**CELE_Y87G2A.2 – Acyl-coenzyme A thioesterase 8 in Caenorhabditis elegans [Q9U1Q5]**

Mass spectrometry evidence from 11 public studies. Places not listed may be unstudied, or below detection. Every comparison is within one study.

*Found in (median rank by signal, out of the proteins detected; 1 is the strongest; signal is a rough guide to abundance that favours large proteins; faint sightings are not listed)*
- intestine | #1200 of 2100 (1 study)
- whole organism | #2600 of 5100 (3 studies, 1800 to 3200)
- whole body | #3100 of 5100 (2 studies, 2900 to 3200)
- young adult | #3200 of 5400 (1 study)
- whole animal | #3300 of 5000 (3 studies, 2300 to 3900)

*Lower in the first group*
- whole L1 larvae of Caenorhabditis elegans (wild type N2) | UV-B (60 mJ/cm2, 6 h) vs mock treatment | 2x (n=5)
- whole L1 larvae of Caenorhabditis elegans lin-52(n771) mutants | UV-B (60 mJ/cm2, 6 h) vs mock treatment | 1.8x (n=5)

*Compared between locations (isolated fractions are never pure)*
- Caenorhabditis elegans | gonad vs intestine, single-worm tissue | quantified only in intestine, 1 worm (n=6)
- Caenorhabditis elegans | gonad vs intestine, tissue pooled from five worms | quantified only in intestine, 5 worms (n=4)